**Proteins co-immunoprecipitating with myeloperoxidase from nuclei of MPO-treated human umbilical vein endothelial cells**

Myeloperoxidase (MPO) is a heme enzyme that neutrophils release during inflammation, and it can be taken up by the endothelial cells lining blood vessels. Here, pooled human umbilical vein endothelial cells were exposed to purified human blood MPO at 1 µg/ml for 8 hours. Nuclei were then isolated and MPO was immunoprecipitated from the nuclear lysate. Untreated cells, which contain no MPO, went through the same anti-MPO pull-down to show the background binding of the antibody and beads.

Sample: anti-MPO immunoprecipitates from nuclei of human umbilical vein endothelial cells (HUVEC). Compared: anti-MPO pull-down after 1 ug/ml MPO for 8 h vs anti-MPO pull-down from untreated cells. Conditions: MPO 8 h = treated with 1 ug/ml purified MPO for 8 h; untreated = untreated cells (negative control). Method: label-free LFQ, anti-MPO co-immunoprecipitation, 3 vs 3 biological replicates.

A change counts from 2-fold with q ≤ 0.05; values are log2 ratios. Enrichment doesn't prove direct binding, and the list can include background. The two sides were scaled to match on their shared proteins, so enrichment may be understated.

Of 247 proteins compared, 86 were enriched.

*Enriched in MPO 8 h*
- SPTBN1 [+7.3, 3/3 agree]
- RPL13 [+4.3, 3/3 agree]
- DBN1 [+4.0, 3/3 agree]
- RPL28 [+3.5, 3/3 agree]
- RPS8 [+3.0, 3/3 agree]
- RPL4 [+2.8, 3/3 agree]
- DDX21 [+2.8, 3/3 agree]
- RPL35A [+2.7, 3/3 agree]
- RPL7A [+2.5, 3/3 agree]
- RPS14 [+2.5, 3/3 agree]
- RPL24 [+2.3, 3/3 agree]
- RPL21 [+2.2, 3/3 agree]
- RPL6 [+2.2, 3/3 agree]
- RPL3 [+2.2, 3/3 agree]
- RPS6 [+2.1, 3/3 agree]
- HP1BP3 [+2.1, 3/3 agree]
- RPL31 [+2.0, 3/3 agree]
- DDX17 [+1.9, 3/3 agree]
- PLEC [+1.9, 3/3 agree]
- RPS11 [+1.8, 3/3 agree]
- HNRNPR [+1.8, 3/3 agree]
- RPS23 [+1.7, 3/3 agree]
- DDX5 [+1.7, 3/3 agree]
- RPL23A [+1.7, 3/3 agree]
- ACTG1 [+1.7, 3/3 agree]
- H1-2 [+1.6, 3/3 agree]
- RPL26/RPL26L1 [+1.6, 3/3 agree]
- H1-10 [+1.6, 3/3 agree]
- RPL13A/RPL13AP3 [+1.5, 3/3 agree]
- NCL [+1.5, 3/3 agree]
- RPL14 [+1.4, 3/3 agree]
- H1-0 [+1.4, 3/3 agree]
- VIM [+1.3, 3/3 agree]
- HNRNPDL [+1.3, 3/3 agree]
- H1-5 [+1.2, 3/3 agree]
- HNRNPL [+1.1, 3/3 agree]
- HNRNPU [+1.1, 3/3 agree]
- SRSF3 [+1.0, 3/3 agree]

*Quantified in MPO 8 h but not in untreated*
- MPO [3/3 replicates]
- RPL7 [3/3 replicates]
- RPL29 [3/3 replicates]
- RPL10A [3/3 replicates]
- RPL27A [3/3 replicates]
- RPL34 [3/3 replicates]
- RPL18 [3/3 replicates]
- NAT10 [3/3 replicates]
- RPL30 [3/3 replicates]
- RPL27 [3/3 replicates]
- NUMA1 [3/3 replicates]
- RPL18A [3/3 replicates]
- RPL32 [3/3 replicates]
- MYBBP1A [3/3 replicates]
- RPL23 [3/3 replicates]
- ILF3 [3/3 replicates]
- RPS5 [3/3 replicates]
- MYH10 [3/3 replicates]
- NEXN [3/3 replicates]
- TOP1 [3/3 replicates]
- SNRPA [3/3 replicates]
- NOP2 [3/3 replicates]
- RPS27 [3/3 replicates]
- MYO1C [3/3 replicates]
- DDX3X/DDX3Y [3/3 replicates]
- PRPF8 [3/3 replicates]
- CKAP4 [3/3 replicates]
- RPS17 [3/3 replicates]
- IFI16 [3/3 replicates]
- PUM3 [3/3 replicates]
- RPL11 [3/3 replicates]
- SLC25A6 [3/3 replicates]
- NONO [3/3 replicates]
- RPS24 [3/3 replicates]
- LIMA1 [3/3 replicates]
- SRRM2 [3/3 replicates]
- KHDRBS1/KHDRBS2 [3/3 replicates]
- SART1 [3/3 replicates]
- HNRNPUL2 [3/3 replicates]
- PARP1 [3/3 replicates]
- RPS19 [3/3 replicates]
- NOP58 [3/3 replicates]
- TOP2B [3/3 replicates]
- FLNA [3/3 replicates]
- CAPZB [3/3 replicates]
- PHB1 [3/3 replicates]
- GSN [3/3 replicates]
- FN1 [3/3 replicates]

The proteins enriched alongside MPO are dominated by both ribosomal subunits, nucleolar and RNA-processing factors (DDX21, NAT10, DDX5, DDX17, PRPF8, several hnRNPs) and the linker histones H1.2 and H1.10, in line with associations with mRNA processing and pre-ribosomal complexes. MPO is a strongly cationic protein, so some of this enrichment of RNA-binding and basic proteins may reflect charge-driven rather than specific association. Cytoskeletal proteins such as non-erythroid spectrin, plectin, drebrin and actin probably came along with the nuclei, which were prepared with a mild detergent.